== COX7A, Cytochrome c oxidase subunit 7A, mitochondrial, Drosophila melanogaster [Q9VHS2] ==

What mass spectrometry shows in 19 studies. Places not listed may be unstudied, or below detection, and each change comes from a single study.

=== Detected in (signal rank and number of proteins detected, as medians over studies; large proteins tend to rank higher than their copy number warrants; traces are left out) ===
* female reproductive tract | rank 200 of 1700 (1 study)
* prepupa | rank 410 of 6900 (1 study)
* head | rank 500 of 5300 (3 studies, 130 to 2600)
* flight muscle | rank 330 of 2200 (1 study)
* male accessory gland | rank 280 of 1500 (1 study)
* larva | rank 530 of 5100 (2 studies, 310 to 760)
* whole body | rank 650 of 4300 (2 studies, 300 to 990)
* midgut | rank 510 of 1900 (2 studies, 460 to 560)
* testis | rank 1100 of 5700 (1 study)
* embryo | rank 620 of 1600 (1 study)

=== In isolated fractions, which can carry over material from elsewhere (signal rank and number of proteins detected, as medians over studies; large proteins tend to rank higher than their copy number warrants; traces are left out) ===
* embryo, nucleus | rank 150 of 3600 (1 study)
* Kc167 cells, nucleus | rank 270 of 3600 (1 study)
* brain, mitochondria | rank 220 of 2000 (1 study)
* L2-4 cells, final pellet | rank 340 of 3300 (1 study)
* L2-4 cells, membranes | rank 800 of 3900 (1 study)
* S2 cells, lipid droplets | rank 1100 of 4100 (1 study)
* L2-4 cells, soluble nuclear extract | rank 1100 of 3800 (1 study)

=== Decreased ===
* POLγ exonuclease-deficient mtDNA mutator vs tamas wild-type control, in fat body of third instar Drosophila melanogaster larvae: 1.6x (n=4)
* P. entomophila infection (6 h) vs uninfected, in dissected guts of adult male Drosophila melanogaster: 1.7x (n=5)
* P. entomophila infection (16 h) vs uninfected, in dissected guts of adult male Drosophila melanogaster: 1.6x (n=5)
* P. entomophila infection (16 h) vs uninfected, in dissected guts of adult female Drosophila melanogaster: 2.4x (n=5)
* POLγ exonuclease-deficient mtDNA mutator vs tamas wild-type control, in whole third instar Drosophila melanogaster larvae: 2x (n=4)
* 0 h RPF vs -4 h RPF, in midguts of w1118 Drosophila melanogaster animals: 1.7x (n=4)
* Fl(2)d knockdown vs lacZ control knockdown, in Drosophila S2R+ cells: 1.8x (n=4)